**secG, Protein-export membrane protein SecG, Escherichia coli**

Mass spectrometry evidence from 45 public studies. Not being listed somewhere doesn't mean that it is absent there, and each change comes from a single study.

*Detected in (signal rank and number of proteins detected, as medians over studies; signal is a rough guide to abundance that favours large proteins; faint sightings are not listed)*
cultured cells (Escherichia coli with Escherichia phage hildybeyeler)	no. 630 of 2400 (1 study)
adhered cells	no. 470 of 1000 (1 study)
cultured cells	no. 660 of 1800 (34 studies, middle half 430 to 920)
biofilm	no. 750 of 2100 (2 studies, 720 to 780)
SNU-C5 cells (Homo sapiens with Escherichia coli)	no. 6100 of 9100 (1 study)

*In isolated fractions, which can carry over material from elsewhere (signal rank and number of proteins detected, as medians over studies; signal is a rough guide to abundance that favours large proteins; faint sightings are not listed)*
cultured cells, insoluble fraction	no. 180 of 1900 (1 study)
cultured cells, Tris/Triton X-100-soluble fraction	no. 210 of 820 (1 study)
cultured cells, membranes	no. 390 of 1600 (2 studies, 220 to 550)

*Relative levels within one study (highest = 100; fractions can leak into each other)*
fractions of cultured cells: membranes 100, membrane vesicles, gradient fraction 5 80, membrane vesicles, gradient fraction 4 77, membrane vesicles, gradient fraction 6 66, down to membrane vesicles 31
fractions of cultured cells: Tris/SDS-soluble fraction 100, Tris/Triton X-100-soluble fraction 89

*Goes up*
Escherichia coli W3110 Δrha cells carrying a rhamnose-inducible expression vector, grown in LB | periplasmic hGH production (DsbA signal peptide) vs empty vector | 2× (n=3)
Escherichia coli W3110 Δrha cells carrying a rhamnose-inducible expression vector, grown in LB | periplasmic hGH production (OmpA signal peptide) vs empty vector | 2× (n=3)
uropathogenic Escherichia coli CFT073 cells grown in MOPS glucose minimal medium | aerobic vs anaerobic growth, wild type | 1.6× (n=3)
Escherichia coli K-12 MG1655 cells grown in MOPS glucose minimal medium | aerobic vs anaerobic growth, wild type | 1.5× (n=3)
Escherichia coli K-12 cells growing in LB | 45 min outgrowth vs stationary phase (0 min) | 2.7× (n=2)
Escherichia coli K-12 cells growing in LB | 90 min outgrowth vs stationary phase (0 min) | 13× (n=2)
Escherichia coli cells grown in M9 minimal medium | glucose plus casamino acids vs glucose only, strain LY177 | 1.6× (n=3)
human SNU-C5 colorectal cancer cells | EPEC-0 infection (2 h) vs uninfected | 23× (n=2)
human SNU-C5 colorectal cancer cells | EPEC-1 infection (2 h) vs uninfected | 130× (n=2)
human SNU-C5 colorectal cancer cells | EPEC-2 infection (2 h) vs uninfected | 99× (n=2)
human SNU-C5 colorectal cancer cells | EPEC-1 TirAA infection (2 h) vs uninfected | 150× (n=2)

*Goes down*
Escherichia coli W3110 Δrha cells carrying a rhamnose-inducible expression vector, grown in LB | periplasmic hGH production (Hbp signal peptide) vs empty vector | 2.3× (n=3)
OOPS interphase (protein-RNA adducts) from UV-cross-linked Escherichia coli K-12 DH5α cells grown in M9LB medium | exponential phase vs lag phase | 1.4× (n=3)
Escherichia coli ATCC 25922 grown to early stationary phase in Mueller-Hinton broth | nitroxoline-resistant mutant M7 vs wild type | 1.6× (n=4)

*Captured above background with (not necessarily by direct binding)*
TALON pull-downs of membrane extracts from Escherichia coli BL21 cells overexpressing SecYEG | His-tagged SecYEG pull-down vs untagged SecYEG control, without cross-linking | 47× (n=4)
TALON pull-downs of membrane extracts from Escherichia coli BL21 cells overexpressing SecYEG | His-tagged SecYEG pull-down vs untagged SecYEG control, both cross-linked with DSS | 64× (n=4)
anti-FLAG pull-downs of peptidisc-reconstituted membrane proteome from Escherichia coli K-12 cells | PpiD-SPA pull-down vs control pull-down | 95× (n=6)
anti-FLAG pull-downs of peptidisc-reconstituted membrane proteome from Escherichia coli K-12 cells | SecY-SPA pull-down vs control pull-down | 130× (n=3)

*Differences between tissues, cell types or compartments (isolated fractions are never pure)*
Escherichia coli K-12 MG1655 cells grown in LB to early stationary phase | Tris/Triton X-100-soluble fraction vs Tris-soluble fraction | quantified only in Triton-soluble (n=3)